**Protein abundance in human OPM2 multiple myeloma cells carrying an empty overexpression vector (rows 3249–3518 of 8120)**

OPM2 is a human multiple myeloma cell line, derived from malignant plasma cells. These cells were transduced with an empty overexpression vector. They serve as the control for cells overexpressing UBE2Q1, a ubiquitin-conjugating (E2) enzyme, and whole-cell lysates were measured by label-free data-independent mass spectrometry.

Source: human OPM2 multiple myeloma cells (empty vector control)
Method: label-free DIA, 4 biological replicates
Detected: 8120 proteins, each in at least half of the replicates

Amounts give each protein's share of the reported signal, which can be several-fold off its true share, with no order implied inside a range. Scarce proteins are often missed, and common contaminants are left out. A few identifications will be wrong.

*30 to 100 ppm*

| gene name | accession | protein name |
| --- | --- | --- |
| ACAD8 | Q9UKU7 | Isobutyryl-CoA dehydrogenase, mitochondrial |
| ACOT9 | Q9Y305 | Acyl-coenzyme A thioesterase 9, mitochondrial |
| ACOX3 | O15254 | Peroxisomal acyl-coenzyme A oxidase 3 |
| ALDH4A1 | P30038 | Delta-1-pyrroline-5-carboxylate dehydrogenase, mitochondrial |
| ARAP1 | Q96P48 | Arf-GAP with Rho-GAP domain, ANK repeat and PH domain-containing protein 1 |
| ARFGEF1 | Q9Y6D6 | Brefeldin A-inhibited guanine nucleotide-exchange protein 1 |
| ASDURF | L0R819 | ASNSD1 upstream open reading frame protein |
| ATM | Q13315 | Serine-protein kinase ATM |
| ATP7A | Q04656 | Copper-transporting ATPase 1 |
| ATRX | P46100 | Transcriptional regulator ATRX |
| ATXN1 | P54253 | Ataxin-1 |
| ATXN7L3B | Q96GX2 | Ataxin-7-like protein 3B |
| BAG3 | O95817 | BAG family molecular chaperone regulator 3 |
| BLOC1S1 | P78537 | Biogenesis of lysosome-related organelles complex 1 subunit 1 |
| BLOC1S2 | Q6QNY1 | Biogenesis of lysosome-related organelles complex 1 subunit 2 |
| BRD2 | P25440 | Bromodomain-containing protein 2 |
| C1D | Q13901 | Nuclear nucleic acid-binding protein C1D |
| CAMK1D | Q8IU85 | Calcium/calmodulin-dependent protein kinase type 1D |
| CARNMT1 | Q8N4J0 | Carnosine N-methyltransferase |
| CASP4 | P49662 | Caspase-4 |
| CBS | P35520 | Cystathionine beta-synthase |
| CCDC22 | O60826 | Coiled-coil domain-containing protein 22 |
| CHCHD1 | Q96BP2 | Small ribosomal subunit protein mS37 |
| CHMP3 | Q9Y3E7 | Charged multivesicular body protein 3 |
| CIC | Q96RK0 | Protein capicua homolog |
| CLYBL | Q8N0X4 | Citramalyl-CoA lyase, mitochondrial |
| COMMD1 | Q8N668 | COMM domain-containing protein 1 |
| CPVL | Q9H3G5 | Probable serine carboxypeptidase CPVL |
| CTSA | P10619 | Lysosomal protective protein |
| CWC22 | Q9HCG8 | Pre-mRNA-splicing factor CWC22 homolog |
| DBR1 | Q9UK59 | Lariat debranching enzyme |
| DEF6 | Q9H4E7 | Differentially expressed in FDCP 6 homolog |
| DHRS4 | Q9BTZ2 | Dehydrogenase/reductase SDR family member 4 |
| DHX16 | O60231 | Pre-mRNA-splicing factor ATP-dependent RNA helicase DHX16 |
| DNAJC19 | Q96DA6 | Mitochondrial import inner membrane translocase subunit TIM14 |
| DPCD | Q9BVM2 | Protein DPCD |
| ELOF1 | P60002 | Transcription elongation factor 1 homolog |
| ENAH | Q8N8S7 | Protein enabled homolog |
| ESF1 | Q9H501 | ESF1 homolog |
| FAM91A1 | Q658Y4 | Protein FAM91A1 |
| FBXL8 | Q96CD0 | F-box/LRR-repeat protein 8 |
| FECH | P22830 | Ferrochelatase, mitochondrial |
| GAN | Q9H2C0 | Gigaxonin |
| GATD1 | Q8NB37 | Glutamine amidotransferase-like class 1 domain-containing protein 1 |
| GINS4 | Q9BRT9 | DNA replication complex GINS protein SLD5 |
| GOPC | Q9HD26 | Golgi-associated PDZ and coiled-coil motif-containing protein |
| GTF2H1 | P32780 | General transcription factor IIH subunit 1 |
| HEBP1 | Q9NRV9 | Heme-binding protein 1 |
| IBA57 | Q5T440 | Iron-sulfur cluster assembly factor IBA57, mitochondrial |
| INIP | Q9NRY2 | SOSS complex subunit C |
| KDM3A | Q9Y4C1 | Lysine-specific demethylase 3A |
| KDM4B | O94953 | Lysine-specific demethylase 4B |
| KEAP1 | Q14145 | Kelch-like ECH-associated protein 1 |
| KIAA2013 | Q8IYS2 | Uncharacterized protein KIAA2013 |
| KIF4A | O95239 | Chromosome-associated kinesin KIF4A |
| KIFC1 | Q9BW19 | Kinesin-like protein KIFC1 |
| KLC2 | Q9H0B6 | Kinesin light chain 2 |
| KNL1 | Q8NG31 | Outer kinetochore KNL1 complex subunit KNL1 |
| LCMT1 | Q9UIC8 | Leucine carboxyl methyltransferase 1 |
| LLGL1 | Q15334 | Lethal(2) giant larvae protein homolog 1 |
| LRSAM1 | Q6UWE0 | E3 ubiquitin-protein ligase LRSAM1 |
| MCAT | Q8IVS2 | Malonyl-CoA-acyl carrier protein transacylase, mitochondrial |
| ME1 | P48163 | NADP-dependent malic enzyme |
| MED29 | Q9NX70 | Mediator of RNA polymerase II transcription subunit 29 |
| MORF4L1 | Q9UBU8 | Mortality factor 4-like protein 1 |
| MRPL16 | Q9NX20 | Large ribosomal subunit protein uL16m |
| MRPL20 | Q9BYC9 | Large ribosomal subunit protein bL20m |
| MRPL40 | Q9NQ50 | Large ribosomal subunit protein mL40 |
| MRPL44 | Q9H9J2 | Large ribosomal subunit protein mL44 |
| MTHFSD | Q2M296 | Methenyltetrahydrofolate synthase domain-containing protein |
| MTPAP | Q9NVV4 | Poly(A) RNA polymerase, mitochondrial |
| MYLK | Q15746 | Myosin light chain kinase, smooth muscle |
| MYO5A | Q9Y4I1 | Unconventional myosin-Va |
| MZT2A | Q6P582 | Mitotic-spindle organizing protein 2A |
| NFIC | P08651 | Nuclear factor 1 C-type |
| NFS1 | Q9Y697 | Cysteine desulfurase |
| NGDN | Q8NEJ9 | Neuroguidin |
| NIFK | Q9BYG3 | MKI67 FHA domain-interacting nucleolar phosphoprotein |
| NOC3L | Q8WTT2 | Nucleolar complex protein 3 homolog |
| NSUN4 | Q96CB9 | 5-cytosine rRNA methyltransferase NSUN4 |
| OS9 | Q13438 | Protein OS-9 |
| PLGRKT | Q9HBL7 | Plasminogen receptor (KT) |
| POLR3D | P05423 | DNA-directed RNA polymerase III subunit RPC4 |
| POLR3K | Q9Y2Y1 | DNA-directed RNA polymerase III subunit RPC10 |
| POR | P16435 | NADPH--cytochrome P450 reductase |
| PPM1A | P35813 | Protein phosphatase 1A |
| PPM1B | O75688 | Protein phosphatase 1B |
| PTCD3 | Q96EY7 | Small ribosomal subunit protein mS39 |
| R3HDM1 | Q15032 | R3H domain-containing protein 1 |
| RABGGTA | Q92696 | Geranylgeranyl transferase type-2 subunit alpha |
| RANGRF | Q9HD47 | Ran guanine nucleotide release factor |
| RFC1 | P35251 | Replication factor C subunit 1 |
| RIOK3 | O14730 | Serine/threonine-protein kinase RIO3 |
| RNF181 | Q9P0P0 | E3 ubiquitin-protein ligase RNF181 |
| RPL7L1 | Q6DKI1 | Ribosomal protein uL30-like |
| SCLY | Q96I15 | Selenocysteine lyase |
| SETD3 | Q86TU7 | Actin-histidine N-methyltransferase |
| SFSWAP | Q12872 | Splicing factor, suppressor of white-apricot homolog |
| SNAPC4 | Q5SXM2 | snRNA-activating protein complex subunit 4 |
| SNF8 | Q96H20 | Vacuolar-sorting protein SNF8 |
| SPARC | P09486 | SPARC |
| SPAST | Q9UBP0 | Spastin |
| STAM2 | O75886 | Signal transducing adapter molecule 2 |
| SURF1 | Q15526 | Surfeit locus protein 1 |
| SURF6 | O75683 | Surfeit locus protein 6 |
| SUZ12 | Q15022 | Polycomb protein SUZ12 |
| TACO1 | Q9BSH4 | Translational activator of cytochrome c oxidase 1 |
| TBC1D17 | Q9HA65 | TBC1 domain family member 17 |
| TMF1 | P82094 | TATA element modulatory factor |
| TMX4 | Q9H1E5 | Thioredoxin-related transmembrane protein 4 |
| TNFRSF17 | Q02223 | Tumor necrosis factor receptor superfamily member 17 |
| TP53RK | Q96S44 | EKC/KEOPS complex subunit TP53RK |
| TRIM4 | Q9C037 | E3 ubiquitin-protein ligase TRIM4 |
| TRPT1 | Q86TN4 | tRNA 2'-phosphotransferase 1 |
| TSR3 | Q9UJK0 | 18S rRNA aminocarboxypropyltransferase |
| TTN | Q8WZ42 | Titin |
| TWF1 | Q12792 | Twinfilin-1 |
| UBAP2 | Q5T6F2 | Ubiquitin-associated protein 2 |
| USP24 | Q9UPU5 | Ubiquitin carboxyl-terminal hydrolase 24 |
| VPS16 | Q9H269 | Vacuolar protein sorting-associated protein 16 homolog |
| VPS37B | Q9H9H4 | Vacuolar protein sorting-associated protein 37B |
| ZC3H7B | Q9UGR2 | Zinc finger CCCH domain-containing protein 7B |
| ZGPAT | Q8N5A5 | Zinc finger CCCH-type with G patch domain-containing protein |
| ZNF687 | Q8N1G0 | Zinc finger protein 687 |
| ZNF830 | Q96NB3 | Zinc finger protein 830 |

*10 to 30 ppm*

| gene | accession | protein name |
| --- | --- | --- |
| AAGAB | Q6PD74 | Alpha- and gamma-adaptin-binding protein p34 |
| ABCF3 | Q9NUQ8 | ATP-binding cassette sub-family F member 3 |
| ABRAXAS2 | Q15018 | BRISC complex subunit Abraxas 2 |
| ACP2 | P11117 | Lysosomal acid phosphatase |
| ALDH5A1 | P51649 | Succinate-semialdehyde dehydrogenase, mitochondrial |
| AMPD3 | Q01432 | AMP deaminase 3 |
| ANKFY1 | Q9P2R3 | Rabankyrin-5 |
| ARIH1 | Q9Y4X5 | E3 ubiquitin-protein ligase ARIH1 |
| ARL2 | P36404 | ADP-ribosylation factor-like protein 2 |
| ARMC8 | Q8IUR7 | Armadillo repeat-containing protein 8 |
| ATP5IF1 | Q9UII2 | ATPase inhibitor, mitochondrial |
| BAG4 | O95429 | BAG family molecular chaperone regulator 4 |
| BAZ1B | Q9UIG0 | Tyrosine-protein kinase BAZ1B |
| BCL10 | O95999 | B-cell lymphoma/leukemia 10 |
| BDH2 | Q9BUT1 | Dehydrogenase/reductase SDR family member 6 |
| BLOC1S3 | Q6QNY0 | Biogenesis of lysosome-related organelles complex 1 subunit 3 |
| C2CD5 | Q86YS7 | C2 domain-containing protein 5 |
| C2orf49 | Q9BVC5 | Ashwin |
| CASP9 | P55211 | Caspase-9 |
| CBR3 | O75828 | Carbonyl reductase [NADPH] 3 |
| CBX4 | O00257 | E3 SUMO-protein ligase CBX4 |
| CC2D1A | Q6P1N0 | Coiled-coil and C2 domain-containing protein 1A |
| CCL3 | P10147 | C-C motif chemokine 3 |
| CDC42BPA | Q5VT25 | Serine/threonine-protein kinase MRCK alpha |
| CEPT1 | Q9Y6K0 | Choline/ethanolaminephosphotransferase 1 |
| CFAP298 | P57076 | Cilia- and flagella-associated protein 298 |
| CRLF3 | Q8IUI8 | Cytokine receptor-like factor 3 |
| CRYZL1 | O95825 | Quinone oxidoreductase-like protein 1 |
| DPP7 | Q9UHL4 | Dipeptidyl peptidase 2 |
| DPYSL3 | Q14195 | Dihydropyrimidinase-related protein 3 |
| DUS2 | Q9NX74 | tRNA-dihydrouridine(20) synthase [NAD(P)+]-like |
| ELP4 | Q96EB1 | Elongator complex protein 4 |
| EPDR1 | Q9UM22 | Mammalian ependymin-related protein 1 |
| ERAP2 | Q6P179 | Endoplasmic reticulum aminopeptidase 2 |
| EZH2 | Q15910 | Histone-lysine N-methyltransferase EZH2 |
| FAM107B | Q9H098 | Protein FAM107B |
| FKBP15 | Q5T1M5 | FK506-binding protein 15 |
| FNBP4 | Q8N3X1 | Formin-binding protein 4 |
| GALE | Q14376 | UDP-glucose 4-epimerase |
| GAMT | Q14353 | Guanidinoacetate N-methyltransferase |
| GPN1 | Q9HCN4 | GPN-loop GTPase 1 |
| HIRA | P54198 | Protein HIRA |
| HYCC1 | Q9BYI3 | Hyccin |
| HYCC2 | Q8IXS8 | Hyccin 2 |
| IFT27 | Q9BW83 | Intraflagellar transport protein 27 homolog |
| INO80 | Q9ULG1 | Chromatin-remodeling ATPase INO80 |
| IRAK4 | Q9NWZ3 | Interleukin-1 receptor-associated kinase 4 |
| IRF2 | P14316 | Interferon regulatory factor 2 |
| ISCA2 | Q86U28 | Iron-sulfur cluster assembly 2 homolog, mitochondrial |
| KCTD12 | Q96CX2 | BTB/POZ domain-containing protein KCTD12 |
| LLPH | Q9BRT6 | Protein LLP homolog |
| MAGEA3 | P43357 | Melanoma-associated antigen 3 |
| MALT1 | Q9UDY8 | Mucosa-associated lymphoid tissue lymphoma translocation protein 1 |
| MAP7D1 | Q3KQU3 | MAP7 domain-containing protein 1 |
| MCCC1 | Q96RQ3 | Methylcrotonoyl-CoA carboxylase subunit alpha, mitochondrial |
| MED15 | Q96RN5 | Mediator of RNA polymerase II transcription subunit 15 |
| MEN1 | O00255 | Menin |
| METTL18 | O95568 | Histidine protein methyltransferase 1 homolog |
| METTL26 | Q96S19 | Methyltransferase-like 26 |
| METTL2B | Q6P1Q9 | tRNA N(3)-cytidine methyltransferase METTL2B |
| MGA | Q8IWI9 | MAX gene-associated protein |
| MGAT2 | Q10469 | Alpha-1,6-mannosyl-glycoprotein 2-beta-N-acetylglucosaminyltransferase |
| MMTAG2 | Q9BU76 | Multiple myeloma tumor-associated protein 2 |
| MPHOSPH8 | Q99549 | M-phase phosphoprotein 8 |
| MTR | Q99707 | Methionine synthase |
| NABP2 | Q9BQ15 | SOSS complex subunit B1 |
| NDUFB4 | O95168 | NADH dehydrogenase [ubiquinone] 1 beta subcomplex subunit 4 |
| NEK5 | Q6P3R8 | Serine/threonine-protein kinase Nek5 |
| NENF | Q9UMX5 | Neudesin |
| NFIL3 | Q16649 | Nuclear factor interleukin-3-regulated protein |
| NLRX1 | Q86UT6 | NLR family member X1 |
| NSMCE3 | Q96MG7 | Non-structural maintenance of chromosomes element 3 homolog |
| NT5C | Q8TCD5 | 5'(3')-deoxyribonucleotidase, cytosolic type |
| NT5DC2 | Q9H857 | 5'-nucleotidase domain-containing protein 2 |
| OSBPL3 | Q9H4L5 | Oxysterol-binding protein-related protein 3 |
| OSBPL8 | Q9BZF1 | Oxysterol-binding protein-related protein 8 |
| OSGEP | Q9NPF4 | tRNA N6-adenosine threonylcarbamoyltransferase |
| PARP4 | Q9UKK3 | Protein mono-ADP-ribosyltransferase PARP4 |
| PAXBP1 | Q9Y5B6 | PAX3- and PAX7-binding protein 1 |
| PCM1 | Q15154 | Pericentriolar material 1 protein |
| PCYOX1 | Q9UHG3 | Prenylcysteine oxidase 1 |
| PDK3 | Q15120 | [Pyruvate dehydrogenase (acetyl-transferring)] kinase isozyme 3, mitochondrial |
| PHF14 | O94880 | PHD finger protein 14 |
| PHF23 | Q9BUL5 | PHD finger protein 23 |
| PIAS3 | Q9Y6X2 | E3 SUMO-protein ligase PIAS3 |
| PIP4K2C | Q8TBX8 | Phosphatidylinositol 5-phosphate 4-kinase type-2 gamma |
| POLR1F | Q3B726 | DNA-directed RNA polymerase I subunit RPA43 |
| PPM1F | P49593 | Protein phosphatase 1F |
| PPP1R3D | O95685 | Protein phosphatase 1 regulatory subunit 3D |
| PPP6R1 | Q9UPN7 | Serine/threonine-protein phosphatase 6 regulatory subunit 1 |
| PRIM1 | P49642 | DNA primase small subunit |
| PRIM2 | P49643 | DNA primase large subunit |
| PRKCD | Q05655 | Protein kinase C delta type |
| PSAT1 | Q9Y617 | Phosphoserine aminotransferase |
| PSME4 | Q14997 | Proteasome activator complex subunit 4 |
| PTDSS1 | P48651 | Phosphatidylserine synthase 1 |
| PTPN23 | Q9H3S7 | Tyrosine-protein phosphatase non-receptor type 23 |
| QTRT2 | Q9H974 | Queuine tRNA-ribosyltransferase accessory subunit 2 |
| RBM23 | Q86U06 | Probable RNA-binding protein 23 |
| RDH14 | Q9HBH5 | Retinol dehydrogenase 14 |
| RGN | Q15493 | Regucalcin |
| RPS6KB1 | P23443 | Ribosomal protein S6 kinase beta-1 |
| RPTOR | Q8N122 | Regulatory-associated protein of mTOR |
| RUNX1 | Q01196 | Runt-related transcription factor 1 |
| S100A4 | P26447 | Protein S100-A4 |
| SACS | Q9NZJ4 | Sacsin |
| SAP30 | O75446 | Histone deacetylase complex subunit SAP30 |
| SETX | Q7Z333 | Probable helicase senataxin |
| SFT2D3 | Q587I9 | Vesicle transport protein SFT2C |
| SH3BP1 | Q9Y3L3 | SH3 domain-binding protein 1 |
| SH3KBP1 | Q96B97 | SH3 domain-containing kinase-binding protein 1 |
| SKIC3 | Q6PGP7 | Superkiller complex protein 3 |
| SLC1A4 | P43007 | Neutral amino acid transporter A |
| SLC38A5 | Q8WUX1 | Sodium-coupled neutral amino acid transporter 5 |
| SNX4 | O95219 | Sorting nexin-4 |
| SPC25 | Q9HBM1 | Kinetochore protein Spc25 |
| TASOR | Q9UK61 | Protein TASOR |
| TBCD | Q9BTW9 | Tubulin-specific chaperone D |
| TCF12 | Q99081 | Transcription factor 12 |
| TFIP11 | Q9UBB9 | Tuftelin-interacting protein 11 |
| THAP11 | Q96EK4 | THAP domain-containing protein 11 |
| THUMPD3 | Q9BV44 | tRNA (guanine(6)-N(2))-methyltransferase THUMP3 |
| TIGAR | Q9NQ88 | Fructose-2,6-bisphosphatase TIGAR |
| TMEM123 | Q8N131 | Porimin |
| TMEM135 | Q86UB9 | Transmembrane protein 135 |
| TMEM205 | Q6UW68 | Transmembrane protein 205 |
| TMEM43 | Q9BTV4 | Transmembrane protein 43 |
| TOX4 | O94842 | TOX high mobility group box family member 4 |
| TRAF6 | Q9Y4K3 | TNF receptor-associated factor 6 |
| TRAPPC4 | Q9Y296 | Trafficking protein particle complex subunit 4 |
| TRAPPC5 | Q8IUR0 | Trafficking protein particle complex subunit 5 |
| TSEN54 | Q7Z6J9 | tRNA-splicing endonuclease subunit Sen54 |
| TUBGCP2 | Q9BSJ2 | Gamma-tubulin complex component 2 |
| VAMP7 | P51809 | Vesicle-associated membrane protein 7 |
| VPS18 | Q9P253 | Vacuolar protein sorting-associated protein 18 homolog |
| VPS45 | Q9NRW7 | Vacuolar protein sorting-associated protein 45 |
| WASH6P | Q9NQA3 | WAS protein family homolog 6 |
| WASHC5 | Q12768 | WASH complex subunit 5 |
| WDR48 | Q8TAF3 | WD repeat-containing protein 48 |
| WDR6 | Q9NNW5 | tRNA (34-2'-O)-methyltransferase regulator WDR6 |
| XPO6 | Q96QU8 | Exportin-6 |
| YIPF4 | Q9BSR8 | Protein YIPF4 |
| YJU2 | Q9BW85 | Splicing factor YJU2 |
| ZC3H13 | Q5T200 | Zinc finger CCCH domain-containing protein 13 |
| ZMYM4 | Q5VZL5 | Zinc finger MYM-type protein 4 |